Glutamine--fructose-6-phosphate aminotransferase [isomerizing] (glmS1) in Rhizobium favelukesii

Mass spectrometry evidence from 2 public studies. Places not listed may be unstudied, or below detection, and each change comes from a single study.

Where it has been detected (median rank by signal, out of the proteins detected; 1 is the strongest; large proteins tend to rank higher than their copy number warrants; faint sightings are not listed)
  cultured cells [no. 260 of 3300 (1 study)]

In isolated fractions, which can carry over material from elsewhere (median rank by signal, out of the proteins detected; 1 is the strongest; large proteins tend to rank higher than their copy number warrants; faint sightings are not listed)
  cultured cells, membranes [no. 280 of 2800 (1 study)]
  cultured cells, cytosol [no. 380 of 1800 (1 study)]